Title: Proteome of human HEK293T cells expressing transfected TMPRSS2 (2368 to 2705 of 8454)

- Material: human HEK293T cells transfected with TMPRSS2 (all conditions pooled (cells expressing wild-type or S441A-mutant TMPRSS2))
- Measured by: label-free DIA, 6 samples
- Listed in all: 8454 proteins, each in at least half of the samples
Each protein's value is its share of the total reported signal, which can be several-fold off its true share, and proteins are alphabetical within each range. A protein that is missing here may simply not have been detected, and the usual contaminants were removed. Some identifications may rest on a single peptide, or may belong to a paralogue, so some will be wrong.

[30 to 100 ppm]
symbol,accession,protein name
AAGAB,Q6PD74,Alpha- and gamma-adaptin-binding protein p34
AAR2,Q9Y312,Protein AAR2 homolog
AASS,Q9UDR5,"Alpha-aminoadipic semialdehyde synthase, mitochondrial"
ABRAXAS2,Q15018,BRISC complex subunit Abraxas 2
ACADS,P16219,"Short-chain specific acyl-CoA dehydrogenase, mitochondrial"
ACSF3,Q4G176,"Malonate--CoA ligase ACSF3, mitochondrial"
ACSL1,P33121,Long-chain-fatty-acid--CoA ligase 1
ADPGK,Q9BRR6,ADP-dependent glucokinase
AFF4,Q9UHB7,AF4/FMR2 family member 4
AFG2A,Q8NB90,ATPase family gene 2 protein homolog A
AFG2B,Q9BVQ7,ATPase family gene 2 protein homolog B
AGL,P35573,Glycogen debranching enzyme
ALDH16A1,Q8IZ83,Aldehyde dehydrogenase family 16 member A1
ALKBH4,Q9NXW9,Alpha-ketoglutarate-dependent dioxygenase alkB homolog 4
ANAPC1,Q9H1A4,Anaphase-promoting complex subunit 1
ANAPC2,Q9UJX6,Anaphase-promoting complex subunit 2
ANAPC5,Q9UJX4,Anaphase-promoting complex subunit 5
ANKHD1,Q8IWZ3,Ankyrin repeat and KH domain-containing protein 1
ANKRD17,O75179,Ankyrin repeat domain-containing protein 17
ANP32A,P39687,Acidic leucine-rich nuclear phosphoprotein 32 family member A
ARFGAP2,Q8N6H7,ADP-ribosylation factor GTPase-activating protein 2
ARID3A,Q99856,AT-rich interactive domain-containing protein 3A
ARPC5,O15511,Actin-related protein 2/3 complex subunit 5
ARRB2,P32121,Beta-arrestin-2
ASCC3,Q8N3C0,Activating signal cointegrator 1 complex subunit 3
ASDURF,L0R819,ASNSD1 upstream open reading frame protein
ATP6V1C1,P21283,V-type proton ATPase subunit C 1
ATP6V1F,Q16864,V-type proton ATPase subunit F
AVEN,Q9NQS1,Cell death regulator Aven
BACC1,Q8IXM2,BPTF-associated chromatin complex component 1
BAG3,O95817,BAG family molecular chaperone regulator 3
BAZ1A,Q9NRL2,Bromodomain adjacent to zinc finger domain protein 1A
BCAT1,P54687,"Branched-chain-amino-acid aminotransferase, cytosolic"
BCL10,O95999,B-cell lymphoma/leukemia 10
BIN1,O00499,Myc box-dependent-interacting protein 1
BIRC5,O15392,Baculoviral IAP repeat-containing protein 5
BLOC1S5,Q8TDH9,Biogenesis of lysosome-related organelles complex 1 subunit 5
BPHL,Q86WA6,Serine hydrolase BPHL
CADM1,Q9BY67,Cell adhesion molecule 1
CAPN2,P17655,Calpain-2 catalytic subunit
CARM1,Q86X55,Histone-arginine methyltransferase CARM1
CARS2,Q9HA77,"Probable cysteine--tRNA ligase, mitochondrial"
CASP3,P42574,Caspase-3
CASP7,P55210,Caspase-7
CBL,P22681,E3 ubiquitin-protein ligase CBL
CCDC134,Q9H6E4,Coiled-coil domain-containing protein 134
CCDC6,Q16204,Coiled-coil domain-containing protein 6
CCNA2,P20248,Cyclin-A2
CCNB1,P14635,G2/mitotic-specific cyclin-B1
CDC123,O75794,Translation initiation factor eIF2 assembly protein
CDC23,Q9UJX2,Cell division cycle protein 23 homolog
CDCA5,Q96FF9,Sororin
CDIPT,O14735,CDP-diacylglycerol--inositol 3-phosphatidyltransferase
CDK4,P11802,Cyclin-dependent kinase 4
CDK5RAP3,Q96JB5,CDK5 regulatory subunit-associated protein 3
CEP43,O95684,Centrosomal protein 43
CHCHD2P9/CHCHD2,Q5T1J5,"Putative coiled-coil-helix-coiled-coil-helix domain-containing protein CHCHD2P9, mitochondrial"
CLN5,O75503,Bis(monoacylglycero)phosphate synthase CLN5
CLP1,Q92989,Polyribonucleotide 5'-hydroxyl-kinase Clp1
CLPP,Q16740,"ATP-dependent Clp protease proteolytic subunit, mitochondrial"
CLUH,O75153,Clustered mitochondria protein homolog
CMTR1,Q8N1G2,Cap-specific mRNA (nucleoside-2'-O-)-methyltransferase 1
CNPY4,Q8N129,Protein canopy homolog 4
CPD,O75976,Carboxypeptidase D
CSTB,P04080,Cystatin-B
CTDSPL2,Q05D32,CTD small phosphatase-like protein 2
CTSC,P53634,Dipeptidyl peptidase 1
CTTNBP2NL,Q9P2B4,CTTNBP2 N-terminal-like protein
CUL1,Q13616,Cullin-1
CUTA,O60888,Protein CutA
CWC22,Q9HCG8,Pre-mRNA-splicing factor CWC22 homolog
CYB5B,O43169,Cytochrome b5 type B
DCXR,Q7Z4W1,L-xylulose reductase
DDAH2,O95865,Putative hydrolase DDAH2
DDX31,Q9H8H2,ATP-dependent DNA helicase DDX31
DERA,Q9Y315,Deoxyribose-phosphate aldolase
DHRS2,Q13268,"Dehydrogenase/reductase SDR family member 2, mitochondrial"
DHX34,Q14147,Probable ATP-dependent RNA helicase DHX34
DHX37,Q8IY37,Probable ATP-dependent RNA helicase DHX37
DLAT,P10515,"Dihydrolipoyllysine-residue acetyltransferase component of pyruvate dehydrogenase complex, mitochondrial"
DNTTIP1,Q9H147,Deoxynucleotidyltransferase terminal-interacting protein 1
DOHH,Q9BU89,Deoxyhypusine hydroxylase
DPH2,Q9BQC3,2-(3-amino-3-carboxypropyl)histidine synthase subunit 2
DPH5,Q9H2P9,Diphthine methyl ester synthase
DTD1,Q8TEA8,D-aminoacyl-tRNA deacylase 1
DUS3L,Q96G46,tRNA-dihydrouridine(47) synthase [NAD(P)(+)]-like
DYNC2H1,Q8NCM8,Cytoplasmic dynein 2 heavy chain 1
DYNC2I2,Q96EX3,Cytoplasmic dynein 2 intermediate chain 2
EEA1,Q15075,Early endosome antigen 1
EED,O75530,Polycomb protein EED
EIF2B3,Q9NR50,Translation initiation factor eIF2B subunit gamma
EIF3I,Q13347,Eukaryotic translation initiation factor 3 subunit I
EIF4B,P23588,Eukaryotic translation initiation factor 4B
EIF6,P56537,Eukaryotic translation initiation factor 6
ELMO2,Q96JJ3,Engulfment and cell motility protein 2
ENGASE,Q8NFI3,Cytosolic endo-beta-N-acetylglucosaminidase
EPN2,O95208,Epsin-2
EPS15L1,Q9UBC2,Epidermal growth factor receptor substrate 15-like 1
ERBIN,Q96RT1,Erbin
ERO1B,Q86YB8,ERO1-like protein beta
FAHD2A,Q96GK7,"Oxaloacetate tautomerase FAHD2A, mitochondrial"
FAM114A2,Q9NRY5,Protein FAM114A2
FAM98A,Q8NCA5,Protein FAM98A
FARP1,Q9Y4F1,"FERM, ARHGEF and pleckstrin domain-containing protein 1"
FARS2,O95363,"Phenylalanine--tRNA ligase, mitochondrial"
FASTKD2,Q9NYY8,"FAST kinase domain-containing protein 2, mitochondrial"
FBXO22,Q8NEZ5,F-box only protein 22
FECH,P22830,"Ferrochelatase, mitochondrial"
FHOD1,Q9Y613,FH1/FH2 domain-containing protein 1
FOCAD,Q5VW36,Focadhesin
FOXK2,Q01167,Forkhead box protein K2
FPGT,O14772,Fucose-1-phosphate guanylyltransferase
FRG1,Q14331,Protein FRG1
FUCA2,Q9BTY2,Plasma alpha-L-fucosidase
FXR2,P51116,RNA-binding protein FXR2
FYTTD1,Q96QD9,UAP56-interacting factor
G3BP2,Q9UN86,Ras GTPase-activating protein-binding protein 2
GABPA,Q06546,GA-binding protein alpha chain
GAK,O14976,Cyclin-G-associated kinase
GAMT,Q14353,Guanidinoacetate N-methyltransferase
GCLC,P48506,Glutamate--cysteine ligase catalytic subunit
GCSH,P23434,"Glycine cleavage system H protein, mitochondrial"
GDAP1,Q8TB36,Ganglioside-induced differentiation-associated protein 1
GLUL,P15104,Glutamine synthetase
GPATCH11,Q8N954,G patch domain-containing protein 11
GPKOW,Q92917,G-patch domain and KOW motifs-containing protein
GPX4,P36969,Phospholipid hydroperoxide glutathione peroxidase GPX4
GRK2,P25098,Beta-adrenergic receptor kinase 1
GRPEL2,Q8TAA5,"GrpE protein homolog 2, mitochondrial"
GSN,P06396,Gelsolin
GTF3C2,Q8WUA4,General transcription factor 3C polypeptide 2
GTPBP8,Q8N3Z3,GTP-binding protein 8
HEBP2,Q9Y5Z4,Heme-binding protein 2
HEMK2,Q9Y5N5,Methyltransferase HEMK2
HIGD1A,Q9Y241,"HIG1 domain family member 1A, mitochondrial"
HIRA,P54198,Protein HIRA
HMG20A,Q9NP66,High mobility group protein 20A
IBA57,Q5T440,"Iron-sulfur cluster assembly factor IBA57, mitochondrial"
IFT25,Q9Y547,Intraflagellar transport protein 25 homolog
IGF2R,P11717,Cation-independent mannose-6-phosphate receptor
ILVBL,A1L0T0,2-hydroxyacyl-CoA lyase 2
IQGAP3,Q86VI3,Ras GTPase-activating-like protein IQGAP3
IQSEC1,Q6DN90,IQ motif and SEC7 domain-containing protein 1
ITGB1,P05556,Integrin beta-1
KATNA1,O75449,Katanin p60 ATPase-containing subunit A1
KIF1A,Q12756,Kinesin-like protein KIF1A
KIF5C,O60282,Kinesin heavy chain isoform 5C
KIFC1,Q9BW19,Kinesin-like protein KIFC1
KNOP1,Q1ED39,Lysine-rich nucleolar protein 1
LANCL2,Q9NS86,LanC-like protein 2
LEMD3,Q9Y2U8,Inner nuclear membrane protein Man1
MACF1,Q9UPN3,"Microtubule-actin cross-linking factor 1, isoforms 1/2/3/4/5"
MAP2K4,P45985,Dual specificity mitogen-activated protein kinase kinase 4
MAP7D2,Q96T17,MAP7 domain-containing protein 2
MAP7D3,Q8IWC1,MAP7 domain-containing protein 3
MAPRE2,Q15555,Microtubule-associated protein RP/EB family member 2
MCMBP,Q9BTE3,Mini-chromosome maintenance complex-binding protein
MED14,O60244,Mediator of RNA polymerase II transcription subunit 14
MIA2,Q96PC5,Melanoma inhibitory activity protein 2
MIA3,Q5JRA6,Transport and Golgi organization protein 1 homolog
MOCS3,O95396,Adenylyltransferase and sulfurtransferase MOCS3
MRPL23,Q16540,Large ribosomal subunit protein uL23m
MRPL28,Q13084,Large ribosomal subunit protein bL28m
MRPS22,P82650,Small ribosomal subunit protein mS22
MRPS26,Q9BYN8,Small ribosomal subunit protein mS26
MVD,P53602,Diphosphomevalonate decarboxylase
MYH14,Q7Z406,Myosin-14
NAA10,P41227,N-alpha-acetyltransferase 10
NADK2,Q4G0N4,"NAD kinase 2, mitochondrial"
NCDN,Q9UBB6,Neurochondrin
NCEH1,Q6PIU2,Neutral cholesterol ester hydrolase 1
NDUFA7,O95182,NADH dehydrogenase [ubiquinone] 1 alpha subcomplex subunit 7
NDUFS4,O43181,"NADH dehydrogenase [ubiquinone] iron-sulfur protein 4, mitochondrial"
NISCH,Q9Y2I1,Nischarin
NLE1,Q9NVX2,Notchless protein homolog 1
NOL10,Q9BSC4,Nucleolar protein 10
NOP14,P78316,Nucleolar protein 14
NOP16,Q9Y3C1,Nucleolar protein 16
NR2F2,P24468,COUP transcription factor 2
NSA2,O95478,Ribosome biogenesis protein NSA2 homolog
NSDHL,Q15738,"Sterol-4-alpha-carboxylate 3-dehydrogenase, decarboxylating"
NUDCD1,Q96RS6,NudC domain-containing protein 1
NUDT19,A8MXV4,Acyl-coenzyme A diphosphatase NUDT19
NUDT2,P50583,Bis(5'-nucleosyl)-tetraphosphatase [asymmetrical]
NVL,O15381,Nuclear valosin-containing protein-like
OSBPL11,Q9BXB4,Oxysterol-binding protein-related protein 11
OXSM,Q9NWU1,"3-oxoacyl-[acyl-carrier-protein] synthase, mitochondrial"
PACC1,Q9H813,Proton-activated chloride channel
PAPSS2,O95340,Bifunctional 3'-phosphoadenosine 5'-phosphosulfate synthase 2
PARG,Q86W56,Poly(ADP-ribose) glycohydrolase
PAXBP1,Q9Y5B6,PAX3- and PAX7-binding protein 1
PBRM1,Q86U86,Protein polybromo-1
PBX2,P40425,Pre-B-cell leukemia transcription factor 2
PC,P11498,"Pyruvate carboxylase, mitochondrial"
PCID2,Q5JVF3,PCI domain-containing protein 2
PDCD2L,Q9BRP1,Programmed cell death protein 2-like
PHKB,Q93100,Phosphorylase b kinase regulatory subunit beta
PIGO,Q8TEQ8,"GPI ethanolamine phosphate transferase 3, catalytic subunit"
PIN1,Q13526,Peptidyl-prolyl cis-trans isomerase NIMA-interacting 1
PLCG1,P19174,"1-phosphatidylinositol 4,5-bisphosphate phosphodiesterase gamma-1"
PLEKHF2,Q9H8W4,Pleckstrin homology domain-containing family F member 2
PLOD3,O60568,Multifunctional procollagen lysine hydroxylase and glycosyltransferase LH3
POLA1,P09884,DNA polymerase alpha catalytic subunit
POLD2,P49005,DNA polymerase delta subunit 2
POLD3,Q15054,DNA polymerase delta subunit 3
POLE4,Q9NR33,DNA polymerase epsilon subunit 4
POLR2C,P19387,DNA-directed RNA polymerase II subunit RPB3
POLR2J,P52435,DNA-directed RNA polymerase II subunit RPB11-a
POLR3B,Q9NW08,DNA-directed RNA polymerase III subunit RPC2
POR,P16435,NADPH--cytochrome P450 reductase
POU2F1,P14859,"POU domain, class 2, transcription factor 1"
PPIC,P45877,Peptidyl-prolyl cis-trans isomerase C
PPM1A,P35813,Protein phosphatase 1A
PPP2R5C,Q13362,Serine/threonine-protein phosphatase 2A 56 kDa regulatory subunit gamma isoform
PPT1,P50897,Palmitoyl-protein thioesterase 1
PREPL,Q4J6C6,Prolyl endopeptidase-like
PRMT3,O60678,Protein arginine N-methyltransferase 3
PRPSAP2,O60256,Phosphoribosyl pyrophosphate synthase-associated protein 2
PRUNE1,Q86TP1,Exopolyphosphatase PRUNE1
PSAP,P07602,Prosaposin
PSMC3IP,Q9P2W1,Homologous-pairing protein 2 homolog
PSME3IP1,Q9GZU8,PSME3-interacting protein
PSMG3,Q9BT73,Proteasome assembly chaperone 3
PSMG4,Q5JS54,Proteasome assembly chaperone 4
PSPC1,Q8WXF1,Paraspeckle component 1
PTGR2,Q8N8N7,Prostaglandin reductase 2
PTK7,Q13308,Inactive tyrosine-protein kinase 7
PTPN1,P18031,Tyrosine-protein phosphatase non-receptor type 1
PTPRA,P18433,Receptor-type tyrosine-protein phosphatase alpha
PTRH2,Q9Y3E5,"Peptidyl-tRNA hydrolase 2, mitochondrial"
PUDP,Q08623,Pseudouridine-5'-phosphatase
QTRT2,Q9H974,Queuine tRNA-ribosyltransferase accessory subunit 2
RAB3GAP1,Q15042,Rab3 GTPase-activating protein catalytic subunit
RABL6,Q3YEC7,Rab-like protein 6
RAD23A,P54725,UV excision repair protein RAD23 homolog A
RALBP1,Q15311,RalA-binding protein 1
RBFA,Q8N0V3,"Putative ribosome-binding factor A, mitochondrial"
RBM19,Q9Y4C8,Probable RNA-binding protein 19
RBM33,Q96EV2,RNA-binding protein 33
RCOR1,Q9UKL0,REST corepressor 1
RFC3,P40938,Replication factor C subunit 3
RIC8A,Q9NPQ8,Chaperone Ric-8A
RIPK1,Q13546,Receptor-interacting serine/threonine-protein kinase 1
RMC1,Q96DM3,Regulator of MON1-CCZ1 complex
RMDN3,Q96TC7,Regulator of microtubule dynamics protein 3
RNASET2,O00584,Ribonuclease T2
RNF114,Q9Y508,E3 ubiquitin-protein ligase RNF114
RNF14,Q9UBS8,E3 ubiquitin-protein ligase RNF14
RNF214,Q8ND24,RING finger protein 214
RPS6KA1,Q15418,Ribosomal protein S6 kinase alpha-1
RPS6KA5,O75582,Ribosomal protein S6 kinase alpha-5
RRAGA,Q7L523,Ras-related GTP-binding protein A
SAMM50,Q9Y512,Sorting and assembly machinery component 50 homolog
SDAD1,Q9NVU7,Protein SDA1 homolog
SEC16A,O15027,Protein transport protein Sec16A
SEC61B,P60468,Protein transport protein Sec61 subunit beta
SF3B4,Q15427,Splicing factor 3B subunit 4
SF3B5,Q9BWJ5,Splicing factor 3B subunit 5
SHPK,Q9UHJ6,Sedoheptulokinase
SIRT1,Q96EB6,NAD-dependent protein deacetylase sirtuin-1
SLC25A36,Q96CQ1,Solute carrier family 25 member 36
SLC35B2,Q8TB61,Adenosine 3'-phospho 5'-phosphosulfate transporter 1
SLIRP,Q9GZT3,"SRA stem-loop-interacting RNA-binding protein, mitochondrial"
SMAP1,Q8IYB5,Stromal membrane-associated protein 1
SMAP2,Q8WU79,Stromal membrane-associated protein 2
SMARCA1,P28370,SWI/SNF-related matrix-associated actin-dependent regulator of chromatin subfamily A member 1
SMC6,Q96SB8,Structural maintenance of chromosomes protein 6
SNAPIN,O95295,SNARE-associated protein Snapin
SNX17,Q15036,Sorting nexin-17
SPART,Q8N0X7,Spartin
SPR,P35270,Sepiapterin reductase
SRPK2,P78362,SRSF protein kinase 2
SSU72,Q9NP77,RNA polymerase II subunit A C-terminal domain phosphatase SSU72
STAG1,Q8WVM7,Cohesin subunit SA-1
STAU2,Q9NUL3,Double-stranded RNA-binding protein Staufen homolog 2
STRN3,Q13033,Striatin-3
STRN4,Q9NRL3,Striatin-4
STX5,Q13190,Syntaxin-5
STX7,O15400,Syntaxin-7
SUCLG1,P53597,"Succinate--CoA ligase [ADP/GDP-forming] subunit alpha, mitochondrial"
SUDS3,Q9H7L9,Sin3 histone deacetylase corepressor complex component SDS3
SUPV3L1,Q8IYB8,"ATP-dependent RNA helicase SUPV3L1, mitochondrial"
SYNE1,Q8NF91,Nesprin-1
SYNGR2,O43760,Synaptogyrin-2
SYNJ2BP,P57105,Synaptojanin-2-binding protein
TBC1D5,Q92609,TBC1 domain family member 5
TBPL1,P62380,TATA box-binding protein-like 1
TCAF1,Q9Y4C2,TRPM8 channel-associated factor 1
TDP2,O95551,Tyrosyl-DNA phosphodiesterase 2
THADA,Q6YHU6,tRNA (32-2'-O)-methyltransferase regulator THADA
THNSL1,Q8IYQ7,Threonine synthase-like 1
THOC5,Q13769,THO complex subunit 5
TLK2,Q86UE8,Serine/threonine-protein kinase tousled-like 2
TMED9,Q9BVK6,Transmembrane emp24 domain-containing protein 9
TMEM184C,Q9NVA4,Transmembrane protein 184C
TMEM33,P57088,Transmembrane protein 33
TMEM65,Q6PI78,Transmembrane protein 65
TMT1A,Q9H8H3,Thiol S-methyltransferase TMT1A
TMX4,Q9H1E5,Thioredoxin-related transmembrane protein 4
TNIK,Q9UKE5,TRAF2 and NCK-interacting protein kinase
TNPO3,Q9Y5L0,Transportin-3
TOMM34,Q15785,Mitochondrial import receptor subunit TOM34
TOR2A,Q5JU69,Torsin-2A
TOX4,O94842,TOX high mobility group box family member 4
TP53RK,Q96S44,EKC/KEOPS complex subunit TP53RK
TRIM65,Q6PJ69,E3 ubiquitin-protein ligase TRIM65
TRMT1L,Q7Z2T5,tRNA (guanine(27)-N(2))-dimethyltransferase
TRMT2A,Q8IZ69,tRNA (uracil-5-)-methyltransferase homolog A
TTC19,Q6DKK2,"Tetratricopeptide repeat protein 19, mitochondrial"
TTC5,Q8N0Z6,Tetratricopeptide repeat protein 5
TUSC2,O75896,Tumor suppressor candidate 2
TWF1,Q12792,Twinfilin-1
TXNL1,O43396,Thioredoxin-like protein 1
TYMS,P04818,Thymidylate synthase
UBAC1,Q9BSL1,Ubiquitin-associated domain-containing protein 1
UBAP1,Q9NZ09,Ubiquitin-associated protein 1
UBE4A,Q14139,Ubiquitin conjugation factor E4 A
UBE4B,O95155,Ubiquitin conjugation factor E4 B
UBN1,Q9NPG3,Ubinuclein-1
UBQLN1,Q9UMX0,Ubiquilin-1
URB2,Q14146,Unhealthy ribosome biogenesis protein 2 homolog
USP28,Q96RU2,Ubiquitin carboxyl-terminal hydrolase 28
UTP6,Q9NYH9,U3 small nucleolar RNA-associated protein 6 homolog
VCPIP1,Q96JH7,Deubiquitinating protein VCPIP1
VPS26B,Q4G0F5,Vacuolar protein sorting-associated protein 26B
VPS36,Q86VN1,Vacuolar protein-sorting-associated protein 36
VPS52,Q8N1B4,Vacuolar protein sorting-associated protein 52 homolog
WASHC4,Q2M389,WASH complex subunit 4
WBP11,Q9Y2W2,WW domain-binding protein 11
WDR44,Q5JSH3,WD repeat-containing protein 44
WDR73,Q6P4I2,Integrator complex assembly factor WDR73
WDR75,Q8IWA0,WD repeat-containing protein 75
WDR91,A4D1P6,WD repeat-containing protein 91
YWHAG,P61981,14-3-3 protein gamma
ZC3HC1,Q86WB0,Zinc finger C3HC-type protein 1
ZMYM3,Q14202,Zinc finger MYM-type protein 3
ZNF318,Q5VUA4,Zinc finger protein 318
ZYX,Q15942,Zyxin